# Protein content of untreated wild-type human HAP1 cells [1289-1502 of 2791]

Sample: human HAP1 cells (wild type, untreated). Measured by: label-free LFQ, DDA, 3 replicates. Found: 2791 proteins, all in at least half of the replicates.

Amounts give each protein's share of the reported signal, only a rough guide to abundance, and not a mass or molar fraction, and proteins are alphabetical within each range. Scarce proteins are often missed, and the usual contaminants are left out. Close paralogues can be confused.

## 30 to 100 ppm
gene	description
AASS	Alpha-aminoadipic semialdehyde synthase, mitochondrial
ABCD3	ATP-binding cassette sub-family D member 3
ACSL1	Long-chain-fatty-acid--CoA ligase 1
ACSL3	Fatty acid CoA ligase Acsl3
ADK	Adenosine kinase
AKAP9	A-kinase anchor protein 9
AP1M1	AP-1 complex subunit mu-1
ARID1A	AT-rich interactive domain-containing protein 1A
ARPC4	Actin-related protein 2/3 complex subunit 4
ATP5F1D	ATP synthase F(1) complex subunit delta, mitochondrial
ATP5IF1	ATPase inhibitor, mitochondrial
BRAT1	Integrator complex assembly factor BRAT1
BTF3L4	Transcription factor BTF3 homolog 4
BUB1B	Mitotic checkpoint serine/threonine-protein kinase BUB1 beta
BYSL	Bystin
CARHSP1	Calcium-regulated heat-stable protein 1
CETN2	Centrin-2
CIAO1	Probable cytosolic iron-sulfur protein assembly protein CIAO1
CIRBP	Cold-inducible RNA-binding protein
CISD1	CDGSH iron-sulfur domain-containing protein 1
CKS2	Cyclin-dependent kinases regulatory subunit 2
CMBL	Carboxymethylenebutenolidase homolog
COPS8	COP9 signalosome complex subunit 8
CPSF2	Cleavage and polyadenylation specificity factor subunit 2
CPT1A	Carnitine O-palmitoyltransferase 1, liver isoform
CRTAP	Cartilage-associated protein
CSTF3	Cleavage stimulation factor subunit 3
CTBP1	C-terminal-binding protein 1
CTBP2	C-terminal-binding protein 2
CTH	Cystathionine gamma-lyase
CTNNBL1	Beta-catenin-like protein 1
CTR9	RNA polymerase-associated protein CTR9 homolog
CTSC	Dipeptidyl peptidase 1
CUL2	Cullin-2
CUL4A	Cullin-4A
CYRIB	CYFIP-related Rac1 interactor B
DDX27	Probable ATP-dependent RNA helicase DDX27
DDX47	Probable ATP-dependent RNA helicase DDX47
DDX50	ATP-dependent RNA helicase DDX50
DECR1	2,4-dienoyl-CoA reductase [(3E)-enoyl-CoA-producing], mitochondrial
DHCR24	Delta(24)-sterol reductase
DIS3	Exosome complex exonuclease RRP44
DNAJA3	DnaJ homolog subfamily A member 3, mitochondrial
DNAJB11	DnaJ homolog subfamily B member 11
DYNLT1	Dynein light chain Tctex-type 1
ECI1	Enoyl-CoA delta isomerase 1, mitochondrial
EHD1	EH domain-containing protein 1
EMC1	ER membrane protein complex subunit 1
EMD	Emerin
ENOPH1	Enolase-phosphatase E1
ENY2	Transcription and mRNA export factor ENY2
ERO1A	ERO1-like protein alpha
EXOSC1	Exosome complex component CSL4
EXOSC10	Exosome complex component 10
EXOSC2	Exosome complex component RRP4
EXOSC5	Exosome complex component RRP46
EXOSC8	Exosome complex component RRP43
FAF2	FAS-associated factor 2
FLNC	Filamin-C
FNTA	Protein farnesyltransferase/geranylgeranyltransferase type-1 subunit alpha
GAMT	Guanidinoacetate N-methyltransferase
GAR1	H/ACA ribonucleoprotein complex subunit 1
GFM1	Elongation factor G, mitochondrial
GFUS	GDP-L-fucose synthase
GGH	Gamma-glutamyl hydrolase
GIGYF2	GRB10-interacting GYF protein 2
GLRX5	Glutaredoxin-related protein 5, mitochondrial
GNAS	Guanine nucleotide-binding protein G(s) subunit alpha isoforms XLas
GTF2F2	General transcription factor IIF subunit 2
GTF3C1	General transcription factor 3C polypeptide 1
GTF3C4	General transcription factor 3C polypeptide 4
GTPBP1	GTP-binding protein 1
GTSF1	Gametocyte-specific factor 1
HMGN1	Non-histone chromosomal protein HMG-14
HMOX2	Heme oxygenase 2
HP1BP3	Heterochromatin protein 1-binding protein 3
HSDL2	Hydroxysteroid dehydrogenase-like protein 2
HSPA14	Heat shock 70 kDa protein 14
HSPA6/HSPA7	Heat shock 70 kDa protein 6
IGBP1	Immunoglobulin-binding protein 1
IGF2BP2	Insulin-like growth factor 2 mRNA-binding protein 2
IK	Protein Red
IPO11	Importin-11
ISYNA1	Inositol-3-phosphate synthase 1
ITPA	Inosine triphosphate pyrophosphatase
KIF23	Kinesin-like protein KIF23
KIFBP	KIF-binding protein
LAS1L	Ribosomal biogenesis protein LAS1L
LASP1	LIM and SH3 domain protein 1
LGALS1	Galectin-1
LIG1	DNA ligase 1
LMAN1	Protein ERGIC-53
LMNA	Prelamin-A/C
LSM3	U6 snRNA-associated Sm-like protein LSm3
M6PR	Cation-dependent mannose-6-phosphate receptor
MAGED2	Melanoma-associated antigen D2
MAPK14	Mitogen-activated protein kinase 14
MDN1	Midasin
MMS19	MMS19 nucleotide excision repair protein homolog
MOGS	Mannosyl-oligosaccharide glucosidase
MRE11	Double-strand break repair protein MRE11
MRPL39	Large ribosomal subunit protein mL39
MSI1	RNA-binding protein Musashi homolog 1
MTA1	Metastasis-associated protein MTA1
MTCH2	Mitochondrial carrier homolog 2
MTDH	Protein LYRIC
MYG1	MYG1 exonuclease
MYO1C	Unconventional myosin-Ic
NAP1L1	Nucleosome assembly protein 1-like 1
NDUFA8	NADH dehydrogenase [ubiquinone] 1 alpha subcomplex subunit 8
NDUFS8	NADH dehydrogenase [ubiquinone] iron-sulfur protein 8, mitochondrial
NDUFV1	NADH dehydrogenase [ubiquinone] flavoprotein 1, mitochondrial
NHERF1	Na(+)/H(+) exchange regulatory cofactor NHE-RF1
NIPSNAP2	Protein NipSnap homolog 2
NOL11	Nucleolar protein 11
NOL9	Polynucleotide 5'-hydroxyl-kinase NOL9
NOP16	Nucleolar protein 16
NUDCD1	NudC domain-containing protein 1
NUP107	Nuclear pore complex protein Nup107
NUP214	Nuclear pore complex protein Nup214
NUP35	Nucleoporin NUP35
NUP85	Nuclear pore complex protein Nup85
OCIAD1	OCIA domain-containing protein 1
OPA1	Dynamin-like GTPase OPA1, mitochondrial
PACSIN2	Protein kinase C and casein kinase substrate in neurons protein 2
PAIP2	Polyadenylate-binding protein-interacting protein 2
PAPSS1	Bifunctional 3'-phosphoadenosine 5'-phosphosulfate synthase 1
PDCD10	Programmed cell death protein 10
PDCD4	Programmed cell death protein 4
PDCD6	Programmed cell death protein 6
PDXK	Pyridoxal kinase
PFDN1	Prefoldin subunit 1
PFN2	Profilin-2
PGM3	Phosphoacetylglucosamine mutase
PGP	Glycerol-3-phosphate phosphatase
PHF5A	PHD finger-like domain-containing protein 5A
PLAA	Phospholipase A-2-activating protein
PLCG1	1-phosphatidylinositol 4,5-bisphosphate phosphodiesterase gamma-1
PLOD1	Procollagen-lysine,2-oxoglutarate 5-dioxygenase 1
POP1	Ribonucleases P/MRP protein subunit POP1
POU5F1	POU domain, class 5, transcription factor 1
PPIH	Peptidyl-prolyl cis-trans isomerase H
PPP1CB	Serine/threonine-protein phosphatase PP1-beta catalytic subunit
PPP1R14B	Protein phosphatase 1 regulatory subunit 14B
PPP2R5D	Serine/threonine-protein phosphatase 2A 56 kDa regulatory subunit delta isoform
PPP4R2	Serine/threonine-protein phosphatase 4 regulatory subunit 2
PRKAR1A	cAMP-dependent protein kinase type I-alpha regulatory subunit
PRKAR2A	cAMP-dependent protein kinase type II-alpha regulatory subunit
PTGR1	Prostaglandin reductase 1
PTPA	Serine/threonine-protein phosphatase 2A activator
PTRH2	Peptidyl-tRNA hydrolase 2, mitochondrial
PUM3	Pumilio homolog 3
PWP2	Periodic tryptophan protein 2 homolog
PYGB	Glycogen phosphorylase, brain form
QDPR	Dihydropteridine reductase
RAB10	Ras-related protein Rab-10
RAB18	Ras-related protein Rab-18
RAB1B/RAB1C	Ras-related protein Rab-1B
RAB21	Ras-related protein Rab-21
RAB2A	Ras-related protein Rab-2A
RALA/RALB	Ras-related protein Ral-A
RBM12	RNA-binding protein 12
RBP1	Retinol-binding protein 1
RFC5	Replication factor C subunit 5
RIF1	Telomere-associated protein RIF1
RPF2	Ribosome production factor 2 homolog
SART1	U4/U6.U5 tri-snRNP-associated protein 1
SCFD1	Sec1 family domain-containing protein 1
SCRN1	Secernin-1
SEC23B	Protein transport protein Sec23B
SERBP1	SERPINE1 mRNA-binding protein 1
SF3B6	Splicing factor 3B subunit 6
SLC25A11	Mitochondrial 2-oxoglutarate/malate carrier protein
SLC7A5	Large neutral amino acids transporter small subunit 1
SMARCA1	SWI/SNF-related matrix-associated actin-dependent regulator of chromatin subfamily A member 1
SMARCE1	SWI/SNF-related matrix-associated actin-dependent regulator of chromatin subfamily E member 1
SMN1	Survival motor neuron protein
SMNDC1	Survival of motor neuron-related-splicing factor 30
SQSTM1	Sequestosome-1
SRP54	Signal recognition particle subunit SRP54
SRPK1	SRSF protein kinase 1
SRPRB	Signal recognition particle receptor subunit beta
STUB1	E3 ubiquitin-protein ligase CHIP
SYAP1	Synapse-associated protein 1
SYMPK	Symplekin
TACC3	Transforming acidic coiled-coil-containing protein 3
TIPRL	TIP41-like protein
TJP1	Tight junction protein 1
TMED10	Transmembrane emp24 domain-containing protein 10
TP53	Cellular tumor antigen p53
TPP2	Tripeptidyl-peptidase 2
TPX2	Targeting protein for Xklp2
TUBB2A	Tubulin beta-2A chain
TWF1	Twinfilin-1
TWF2	Twinfilin-2
TXLNA	Alpha-taxilin
UBE2M	NEDD8-conjugating enzyme Ubc12
UBE2T	Ubiquitin-conjugating enzyme E2 T
UBE3A	Ubiquitin-protein ligase E3A
UBL4A	Ubiquitin-like protein 4A
UBQLN2	Ubiquilin-2
UCHL3	Ubiquitin carboxyl-terminal hydrolase isozyme L3
UCHL5	Ubiquitin carboxyl-terminal hydrolase isozyme L5
UFD1	Ubiquitin recognition factor in ER-associated degradation protein 1
UFM1	Ubiquitin-fold modifier 1
UGGT1	UDP-glucose:glycoprotein glucosyltransferase 1
UNC45A	Protein unc-45 homolog A
VPS4A	Vacuolar protein sorting-associated protein 4A
WBP11	WW domain-binding protein 11
WDR3	WD repeat-containing protein 3
WDR36	WD repeat-containing protein 36
YLPM1	YLP motif-containing protein 1
ZFR	Zinc finger RNA-binding protein
ZNF207	BUB3-interacting and GLEBS motif-containing protein ZNF207